Title: C18orf8 (Regulator of MON1-CCZ1) in Homo sapiens [K7ENL9]

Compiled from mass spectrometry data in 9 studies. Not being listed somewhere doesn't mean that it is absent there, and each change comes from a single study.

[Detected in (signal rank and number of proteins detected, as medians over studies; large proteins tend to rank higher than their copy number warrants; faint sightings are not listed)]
* LM2 cells [rank 3200 of 7100 (1 study)]
* mature monocyte-derived dendritic cells (Homo sapiens with human herpesvirus 1) [rank 2600 of 3800 (1 study)]
* T-ALL cells [rank 4400 of 7500 (1 study)]
* iPSC-derived astrocytes (Homo sapiens with JC polyomavirus) [rank 4600 of 7600 (1 study)]
* osteoblasts [rank 4700 of 7100 (1 study)]
* giant cell tumor of bone cells [rank 4700 of 7000 (1 study)]
* kidney tubular epithelial cells [rank 5400 of 9200 (1 study)]
* osteosarcoma cells [rank 4900 of 7100 (1 study)]

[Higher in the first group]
* human Ff-I01 iPSCs differentiated into hepatocyte-like cells in 2D culture | day 7 of differentiation vs day 0 iPSCs | 1.7× (n=3)
* human Ff-I01 iPSCs differentiated into hepatocyte-like cells in 2D culture | day 9 of differentiation vs day 0 iPSCs | 1.8× (n=3)
* human Ff-I01 iPSCs differentiated into hepatocyte-like cells in 2D culture | day 11 of differentiation vs day 0 iPSCs | 1.5× (n=3)
* human Ff-I01 iPSCs differentiated into hepatocyte-like cells in 2D culture | day 21 of differentiation vs day 0 iPSCs | 1.7× (n=3)

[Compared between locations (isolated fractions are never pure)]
* Homo sapiens CD4+ T cells | nucleus vs cytosol, resting cells | 3.5× lower (n=3)
* Homo sapiens CD4+ T cells | membrane/organelle fraction vs cytosol, resting cells | 2.5× lower (n=3)

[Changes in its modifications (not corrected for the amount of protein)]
* T278 phosphorylation (A0A087WZD4): human RPE-1 retinal pigment epithelial cells | DYRK1A(WT)-SFB overexpression vs parental | 4.3× higher (n=4)
* T278 phosphorylation (A0A087WZD4): human RPE-1 retinal pigment epithelial cells | kinase-dead DYRK1A(K188R)-SFB vs wild-type DYRK1A-SFB overexpression | 7.2× lower (n=4)